# Hirip3 HIRA-interacting protein 3, Cricetulus griseus

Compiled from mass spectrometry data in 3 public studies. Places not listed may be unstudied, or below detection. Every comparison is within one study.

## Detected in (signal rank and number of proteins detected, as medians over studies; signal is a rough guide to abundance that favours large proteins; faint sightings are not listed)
* CHO-K1 cells; #1900 of 5000 (2 studies, 1800 to 1900)
* CHO-K1GS cells; #2600 of 4700 (1 study)

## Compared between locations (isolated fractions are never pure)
* Cricetulus griseus CHO-K1 cells | small extracellular vesicles vs microvesicles, late death phase | quantified only in MV late death (n=2)
* Cricetulus griseus CHO-K1 cells | small extracellular vesicles vs soluble host cell protein, late death phase | quantified only in HCP late death (n=2)